Title: Schizosaccharomyces pombe U3 small nucleolar RNA-associated protein 4 (utp4)

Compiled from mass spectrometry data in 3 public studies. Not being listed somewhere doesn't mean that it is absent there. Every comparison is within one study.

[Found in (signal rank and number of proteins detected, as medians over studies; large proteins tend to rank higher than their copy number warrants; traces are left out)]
cultured cells	no. 1300 of 3000 (2 studies, 1200 to 1300)

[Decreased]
Schizosaccharomyces pombe whole-cell lysates | phosphate-free medium for 4 h vs before starvation | 1.4-fold
Schizosaccharomyces pombe whole-cell lysates | phosphate-free medium for 8 h vs before starvation | 1.7-fold
Schizosaccharomyces pombe whole-cell lysates | phosphate-free medium for 12 h vs before starvation | 1.8-fold
Schizosaccharomyces pombe whole-cell lysates | phosphate-free medium for 24 h vs before starvation | 1.7-fold